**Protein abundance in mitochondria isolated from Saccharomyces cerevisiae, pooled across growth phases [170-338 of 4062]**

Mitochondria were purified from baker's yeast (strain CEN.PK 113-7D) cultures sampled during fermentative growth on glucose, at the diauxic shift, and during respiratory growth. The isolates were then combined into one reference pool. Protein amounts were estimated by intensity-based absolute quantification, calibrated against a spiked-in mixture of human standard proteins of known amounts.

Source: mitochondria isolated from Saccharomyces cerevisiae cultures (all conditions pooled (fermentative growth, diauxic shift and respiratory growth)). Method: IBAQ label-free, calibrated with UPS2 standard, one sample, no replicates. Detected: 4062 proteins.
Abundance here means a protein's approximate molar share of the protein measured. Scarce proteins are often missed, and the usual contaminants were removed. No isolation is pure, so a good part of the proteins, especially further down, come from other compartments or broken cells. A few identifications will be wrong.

gene,accession,share (%),usual_location
RPS0A,P32905,0.14,cytoplasm
KGD2,P19262,0.13,mitochondrion
RPS1B,P23248,0.13,cytoplasm
LAT1,P12695,0.13,mitochondrion
TOM5,P80967,0.13,mitochondrion
RPL16A,P26784,0.13,cytoplasm
RPS3,P05750,0.13,cytoplasm
BMH1,P29311,0.13,
RPL1B,P0CX44,0.13,cytoplasm
DLD1,P32891,0.13,mitochondrion
RPS4B,P0CX36,0.13,cytoplasm
CTP1,P38152,0.13,mitochondrion
RPS5,P26783,0.13,cytoplasm
RPL6B,P05739,0.13,cytoplasm
RPL10,P41805,0.13,cytoplasm
ODC2,Q99297,0.13,mitochondrion
TOM70,P07213,0.13,mitochondrion
RPL35A,P0CX84,0.13,cytoplasm
RPS9B,P05755,0.13,cytoplasm and nucleus
RPS9A,O13516,0.13,cytoplasm and nucleus
COX14,P39103,0.12,mitochondrion
LYS4,P49367,0.12,mitochondrion
RPL6A,Q02326,0.12,cytoplasm
RPL27A,P0C2H6,0.12,cytoplasm
BMH2,P34730,0.12,cytoplasm and nucleus
TPI1,P00942,0.12,
RPS6B,P0CX38,0.12,cytoplasm and nucleus
RPS1A,P33442,0.12,cytoplasm
TMA19,P35691,0.12,cytoplasm and cytoskeleton
ODC1,Q03028,0.12,mitochondrion
LEU9,Q12166,0.12,mitochondrion
SAM1,P10659,0.12,
RTN1,Q04947,0.12,endoplasmic reticulum
MET6,P05694,0.11,
PUT2,P07275,0.11,mitochondrion
HSC82,P15108,0.11,cytoplasm and mitochondrion
RPL3,P14126,0.11,cytoplasm
RPL33A,P05744,0.11,cytoplasm
SAM2,P19358,0.11,
LYS1,P38998,0.11,peroxisome
RPS2,P25443,0.11,cytoplasm and nucleus
RPL32,P38061,0.11,cytoplasm
TOM22,P49334,0.11,mitochondrion
RPL2A,P0CX45,0.11,cytoplasm
MAS2,P11914,0.11,mitochondrion
YJL045W,P47052,0.11,mitochondrion
HSP78,P33416,0.11,mitochondrion
RPS12,P48589,0.11,cytoplasm
RPS28B,P0C0X0,0.1,cytoplasm
RPS7A,P26786,0.1,cytoplasm and nucleus
ILV1,P00927,0.1,mitochondrion
SSS1,P35179,0.1,endoplasmic reticulum
MAE1,P36013,0.1,mitochondrion
RPS10B,P46784,0.1,cytoplasm
ATP18,P81450,0.1,mitochondrion
MET17,P06106,0.1,cytoplasm
GCV3,P39726,0.1,mitochondrion
OAC1,P32332,0.1,mitochondrion
RPS11A,P0CX47,0.099,cytoplasm
RPL4A,P10664,0.099,cytoplasm and nucleus
PDC1,P06169,0.098,cytoplasm and nucleus
TOM20,P35180,0.098,mitochondrion
MRPL38,P35996,0.098,mitochondrion
RPL4B,P49626,0.098,cytoplasm and nucleus
EFT1,P32324,0.098,cytoplasm
RPS26A,P39938,0.098,cytoplasm
ASC1,P38011,0.097,cytoplasm
CBP6,P07253,0.097,mitochondrion
RHO1,P06780,0.096,cell membrane and endosome membrane
MRPL33,P20084,0.095,mitochondrion
IDP2,P41939,0.095,cytoplasm
RPL9A,P05738,0.093,cytoplasm
RPL9B,P51401,0.093,cytoplasm
ISD11,Q6Q560,0.092,mitochondrion
SDH4,P37298,0.092,mitochondrion
SSA4,P22202,0.092,cytoplasm
HSP82,P02829,0.091,cytoplasm
ERG6,P25087,0.091,microsome and mitochondrion
RPL14A,P36105,0.09,cytoplasm
RPL33B,P41056,0.09,cytoplasm
YEF3,P16521,0.088,cytoplasm and cytosol
FMP52,P40008,0.088,mitochondrion
RPS7B,P48164,0.087,cytoplasm and nucleus
MIC10,Q96VH5,0.084,mitochondrion
TRX3,P25372,0.083,mitochondrion
RPS24A,P0CX31,0.083,cytoplasm
HUA2,Q12134,0.083,cytoplasm
RPL31A,P0C2H8,0.082,cytoplasm
RPL14B,P38754,0.082,cytoplasm
TIM44,Q01852,0.081,mitochondrion
CIR1,P42940,0.08,mitochondrion
NFU1,P32860,0.08,mitochondrion
GDH1,P07262,0.08,
RPL18A,P0CX49,0.079,cytoplasm
ALD6,P54115,0.078,cytoplasm
GCV1,P48015,0.077,mitochondrion
RPS22A,P0C0W1,0.076,cytoplasm
IDP3,P53982,0.076,
QCR8,P08525,0.075,mitochondrion
RPL28,P02406,0.075,cytoplasm
PBI2,P0CT04,0.075,cytoplasm
RPL31B,P0C2H9,0.075,cytoplasm
RPL38,P49167,0.075,cytoplasm
SAH1,P39954,0.074,
ERG28,P40030,0.073,endoplasmic reticulum
AIM17,P23180,0.073,mitochondrion
RSM7,P47150,0.072,mitochondrion
MRPL39,P36533,0.072,mitochondrion
RPL34B,P40525,0.072,cytoplasm
RPS25B,P0C0T4,0.071,cytoplasm
ATP19,P81451,0.071,mitochondrion
YPT1,P01123,0.071,endoplasmic reticulum and Golgi
COX5B,P00425,0.071,mitochondrion
RPL24B,P24000,0.069,cytoplasm
ICL1,P28240,0.069,cytoplasm and secreted
HXT3,P32466,0.069,membrane
MBF1,O14467,0.069,cytoplasm and nucleus
RPL24A,P04449,0.068,cytoplasm
TIM17,P39515,0.067,mitochondrion
ICL2,Q12031,0.066,mitochondrion
PAM18,Q07914,0.066,mitochondrion
TIM8,P57744,0.065,mitochondrion
CDC42,P19073,0.064,cell membrane
ARG8,P18544,0.063,mitochondrion
ETR1,P38071,0.061,mitochondrion
HXT5,P38695,0.061,membrane
YML6,P51998,0.06,mitochondrion
NDE2,Q07500,0.06,mitochondrion
ARF1,P11076,0.06,Golgi
BIO2,P32451,0.06,mitochondrion
PAM16,P42949,0.06,mitochondrion
HTZ1,Q12692,0.058,nucleus and chromosome
RDL2,Q08742,0.058,mitochondrion
PST2,Q12335,0.057,secreted
AAT2,P23542,0.057,cytoplasm and peroxisome
HXT4,P32467,0.056,cell membrane
RPL23A,P0CX41,0.056,cytoplasm
MDH2,P22133,0.056,cytoplasm
ARF2,P19146,0.055,Golgi
DID2,P69771,0.055,endosome membrane and endomembrane system
MRPL20,P22354,0.055,mitochondrion
MIC19,P43594,0.055,mitochondrion
AIM41,Q12032,0.055,mitochondrion
RSM19,P53733,0.054,mitochondrion
DPM1,P14020,0.054,endoplasmic reticulum
MRPL19,P53875,0.054,mitochondrion
IPP1,P00817,0.053,cytoplasm
YPT32,P51996,0.053,Golgi
PEX11,Q12462,0.053,peroxisome
ADK1,P07170,0.053,cytoplasm and cytosol
MRPL28,P36527,0.053,mitochondrion
SDH7,Q04401,0.053,mitochondrion
MIX17,Q03667,0.052,mitochondrion
YPT31,P38555,0.052,Golgi
GSF2,Q04697,0.052,endoplasmic reticulum
TIF1,P10081,0.052,cytoplasm
SAR1,P20606,0.052,cytoplasmic vesicle and copii-coated vesicle membrane
GRX2,P17695,0.051,cytoplasm and mitochondrion
SEC4,P07560,0.051,cytoplasmic vesicle and secretory vesicle membrane
ERG9,P29704,0.051,endoplasmic reticulum and microsome
YPT7,P32939,0.05,late endosome and vacuole
NFS1,P25374,0.05,mitochondrion
GRX5,Q02784,0.05,mitochondrion
MRPL3,P36516,0.05,mitochondrion
CYB2,P00175,0.05,mitochondrion
PAM17,P36147,0.049,mitochondrion
GND2,P53319,0.048,
SSA3,P09435,0.048,cytoplasm
FMP10,P40098,0.047,mitochondrion